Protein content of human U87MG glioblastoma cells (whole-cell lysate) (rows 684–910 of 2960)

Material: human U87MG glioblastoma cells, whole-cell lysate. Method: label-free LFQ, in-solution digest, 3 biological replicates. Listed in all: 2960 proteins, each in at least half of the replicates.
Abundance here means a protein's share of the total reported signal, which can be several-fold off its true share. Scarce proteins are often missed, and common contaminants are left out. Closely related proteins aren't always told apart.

UGP2: 190 ppm; CD63: 190 ppm; STX12: 190 ppm; EIF5: 190 ppm; NPC2: 190 ppm; NDUFA5: 190 ppm; PSMC1: 190 ppm; HNRNPAB: 190 ppm; CPNE3: 180 ppm.
UCHL3: 180 ppm; MAP1LC3B/MAP1LC3B2: 180 ppm; RALY: 180 ppm; ADSL: 180 ppm; DBNL: 180 ppm; OCIAD2: 180 ppm; ATOX1: 180 ppm; SNX2: 180 ppm; NOP58: 180 ppm, seen in 2 of 3.
SRP9: 180 ppm; RDH11: 180 ppm; DTYMK: 180 ppm; CPNE1: 180 ppm; LSS: 180 ppm; PLS3: 180 ppm; ETF1: 180 ppm; CYFIP1: 180 ppm; LAMTOR1: 180 ppm.
SUCLG1: 180 ppm; RPL9: 180 ppm; SRSF3: 180 ppm; IFI16: 180 ppm; DYNC1I2: 180 ppm; ARPC3: 180 ppm; NASP: 180 ppm; MTDH: 180 ppm; HP1BP3: 180 ppm.
EIF3L: 180 ppm; CHI3L1: 180 ppm, seen in 2 of 3; PSMA2: 170 ppm; OLA1: 170 ppm, seen in 2 of 3; PSMD9: 170 ppm; EIF4G2: 170 ppm; GPD2: 170 ppm; CAMK2D: 170 ppm, seen in 2 of 3; PABPC4: 170 ppm.
NUTF2: 170 ppm; PFDN6: 170 ppm; AIFM1: 170 ppm; ILK: 170 ppm; EFTUD2: 170 ppm; UBR4: 170 ppm; ACAT1: 170 ppm; DLST: 170 ppm; MLPH: 170 ppm.
MAP2K2: 170 ppm, seen in 2 of 3; HPCAL1/HPCA: 170 ppm; PSMD4: 170 ppm; PFAS: 170 ppm, seen in 2 of 3; AK4: 170 ppm; SDHA: 170 ppm, seen in 2 of 3; GET3: 170 ppm; DHX15: 170 ppm; GORASP2: 170 ppm.
PC: 170 ppm, seen in 2 of 3; PAK2: 170 ppm; TUBA1A/TUBA3D/TUBA3C/…: 170 ppm, seen in 2 of 3; VDAC3: 170 ppm; CCAR2: 160 ppm; NSFL1C: 160 ppm; SCP2: 160 ppm; SEC24C: 160 ppm; NAGK: 160 ppm, seen in 2 of 3.
PSMD13: 160 ppm; PPP1R18: 160 ppm; ACSL3: 160 ppm; PFKL: 160 ppm, seen in 2 of 3; SAR1A: 160 ppm, seen in 2 of 3; PITRM1: 160 ppm, seen in 2 of 3; MARCKS: 160 ppm, seen in 2 of 3; ATP5MF: 160 ppm; NDUFS3: 160 ppm.
MIX23: 160 ppm; IDH3A: 160 ppm; NDRG1: 160 ppm; GDI1: 160 ppm; IDH3B: 160 ppm, seen in 2 of 3; CHMP4B: 160 ppm; DNM1L: 160 ppm; KHDRBS1: 160 ppm; ATP2A2: 160 ppm.
ACSL1: 160 ppm; SF3B3: 160 ppm; LAMTOR5: 160 ppm; ERP44: 160 ppm; CHCHD3: 160 ppm; NOP56: 160 ppm; EIF3I: 160 ppm; NSF: 160 ppm; SMS: 160 ppm.
APEX1: 160 ppm; EMD: 160 ppm; FTH1: 160 ppm; HINT2: 150 ppm; ANXA11: 150 ppm; UBE2N/UBE2NL: 150 ppm; PAFAH1B2: 150 ppm, seen in 2 of 3; TIMM8A: 150 ppm; CD81: 150 ppm, seen in 2 of 3.
TXNDC17: 150 ppm; PSMD14: 150 ppm; NCEH1: 150 ppm; RAB14: 150 ppm; PPP1CB: 150 ppm; STAT1: 150 ppm; MAT2B: 150 ppm, seen in 2 of 3; CMPK1: 150 ppm; PPP2CA: 150 ppm.
MMP2: 150 ppm; LGALS3BP: 150 ppm; GLG1: 150 ppm; TRIM28: 150 ppm; RPS27: 150 ppm; FARSA: 150 ppm; PFN2: 150 ppm; PCNA: 150 ppm; PGRMC2: 150 ppm.
FAH: 150 ppm, seen in 2 of 3; APLP2: 150 ppm; ACOT7: 150 ppm; BIN1: 150 ppm; FAU: 150 ppm; CHCHD2/CHCHD2P9: 150 ppm; PLOD1: 150 ppm, seen in 2 of 3; PSMD5: 150 ppm; DNAJC13: 150 ppm, seen in 2 of 3.
TOMM34: 150 ppm; ATP5MG: 150 ppm; SEPTIN7: 150 ppm; PDLIM5: 150 ppm; FLII: 150 ppm; BTF3: 150 ppm; NIPSNAP1: 140 ppm, seen in 2 of 3; ATP2B1: 140 ppm; BCAT1: 140 ppm.
FKBP4: 140 ppm; ALDH1A3: 140 ppm; AP3B1: 140 ppm, seen in 2 of 3; PRPF19: 140 ppm; SRSF6: 140 ppm; FKBP3: 140 ppm; RPL36: 140 ppm; S100A13: 140 ppm, seen in 2 of 3; RPL36AL/RPL36A: 140 ppm, seen in 2 of 3.
CTPS1: 140 ppm; CLIP1: 140 ppm; CTNNA1: 140 ppm; PFKM: 140 ppm, seen in 2 of 3; QDPR: 140 ppm, seen in 2 of 3; ACSL4: 140 ppm; HLA-DRB1: 140 ppm; FDPS: 140 ppm, seen in 2 of 3; SGTA: 140 ppm.
SCARB2: 140 ppm, seen in 2 of 3; NIT2: 140 ppm; GNS: 140 ppm; SLC1A5: 140 ppm; GLOD4: 140 ppm; CCDC124: 140 ppm; TIMP1: 140 ppm, seen in 2 of 3; HNRNPH2: 140 ppm, seen in 2 of 3; MYBBP1A: 140 ppm.
RBM14: 140 ppm; HNRNPF: 140 ppm; SLC25A13: 140 ppm; COPE: 140 ppm; PUF60: 140 ppm; HNRNPUL1: 140 ppm, seen in 2 of 3; IGBP1: 140 ppm; SCRN1: 140 ppm, seen in 2 of 3; TMEM43: 140 ppm.
TRIP6: 140 ppm; MOGS: 140 ppm, seen in 2 of 3; CTNND1: 140 ppm, seen in 2 of 3; DNAJC3: 140 ppm; XPOT: 130 ppm; NSUN2: 130 ppm, seen in 2 of 3; EFHD2: 130 ppm; CTNNB1: 130 ppm, seen in 2 of 3; DNAJC10: 130 ppm, seen in 2 of 3.
CD59: 130 ppm; TUBB2A: 130 ppm; UBE2V1: 130 ppm; SH3GL1: 130 ppm; ATP5ME: 130 ppm; HIBADH: 130 ppm, seen in 2 of 3; STAU1: 130 ppm; RPE: 130 ppm; CTSK: 130 ppm.
KPNA6: 130 ppm, seen in 2 of 3; PRKAR2A: 130 ppm; TWF1: 130 ppm; FDXR: 130 ppm, seen in 2 of 3; RPL10: 130 ppm; UBXN1: 130 ppm; QKI: 130 ppm; TGFBI: 130 ppm; SRP68: 130 ppm, seen in 2 of 3.
SSB: 130 ppm; SF1: 130 ppm; DNAJC8: 130 ppm; PSMB2: 130 ppm; FKBP2: 130 ppm; ATP6V1E1: 130 ppm; DNM2: 130 ppm; ETHE1: 130 ppm; SRRM2: 130 ppm.
ERLIN2: 130 ppm; COLGALT1: 130 ppm, seen in 2 of 3; PARP1: 130 ppm; UFL1: 130 ppm; ABHD14B: 130 ppm; NDUFA9: 130 ppm, seen in 2 of 3; IGF2BP3: 130 ppm; HADH: 130 ppm, seen in 2 of 3; CSRP1: 130 ppm.
RRP12: 130 ppm, seen in 2 of 3; ARFIP1: 120 ppm.